Protein levels in G2-phase versus G1-phase human K562 cells separated by elutriation

Human K562 leukaemia cells were fractionated by centrifugal elutriation, which sorts cells by size and therefore by cell-cycle position, into G1-, S- and G2-enriched populations. This comparison contrasts the G2 fraction with the G1 fraction in unheated (37 °C) samples, so it reflects protein abundance rather than thermal stability. Many mitotic regulators, such as cyclin B1 and CDC20, are synthesised in late S and G2 and degraded by the anaphase-promoting complex as cells exit mitosis.

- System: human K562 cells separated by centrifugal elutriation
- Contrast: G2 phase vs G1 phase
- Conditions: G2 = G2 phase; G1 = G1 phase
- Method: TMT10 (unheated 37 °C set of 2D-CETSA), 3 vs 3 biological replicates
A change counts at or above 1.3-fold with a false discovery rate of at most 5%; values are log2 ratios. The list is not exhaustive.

Of 5081 proteins compared, 18 were higher and 2 lower in “G2” than in “G1”.

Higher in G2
- SGO2, Shugoshin 2 [+1.3, 3/3 agree]
- CDC20, Cell division cycle protein 20 homolog [+1.1, 3/3 agree]
- CCNB1, G2/mitotic-specific cyclin-B1 [+1.1, 3/3 agree]
- TPX2, Targeting protein for Xklp2 [+1.0, 3/3 agree]
- NUSAP1, Nucleolar and spindle-associated protein 1 [+0.9, 3/3 agree]
- KIFC1, Kinesin-like protein KIFC1 [+0.9, 3/3 agree]
- CCNA2, Cyclin-A2 [+0.8, 3/3 agree]
- KIF23, Kinesin-like protein KIF23 [+0.8, 3/3 agree]
- PRC1, Protein regulator of cytokinesis 1 [+0.8, 3/3 agree]
- BUB1, Mitotic checkpoint serine/threonine-protein kinase BUB1 [+0.8, 3/3 agree]
- AURKA, Aurora kinase A [+0.7, 3/3 agree]
- SASS6, Spindle assembly abnormal protein 6 homolog [+0.6, 3/3 agree]
- ANLN, Anillin [+0.6, 3/3 agree]
- CENPF, Centromere protein F [+0.6, 3/3 agree]
- CCNB2, G2/mitotic-specific cyclin-B2 [+0.6, 3/3 agree]
- PLK1, Serine/threonine-protein kinase PLK1 [+0.5, 3/3 agree]
- CD44, CD44 antigen [+0.5, 3/3 agree]
- NOLC1, Nucleolar and coiled-body phosphoprotein 1 [+0.4, 3/3 agree]

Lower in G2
- TMSB4X, Thymosin beta-4 [-0.4, 3/3 agree]
- ANXA6, Annexin A6 [-0.4, 3/3 agree]

Nearly all proteins that rise in G2 belong to the mitotic machinery: cyclins A2, B1 and B2, the kinases PLK1, AURKA and BUB1, the APC/C activator CDC20, and spindle and cytokinesis proteins such as TPX2, PRC1, KIF23 and anillin. The S-phase fraction sits roughly halfway between G1 and G2, consistent with gradual accumulation through the cycle. Elutriated fractions are enriched rather than pure, and isobaric-tag ratios are compressed, so true cell-cycle fold changes are likely larger.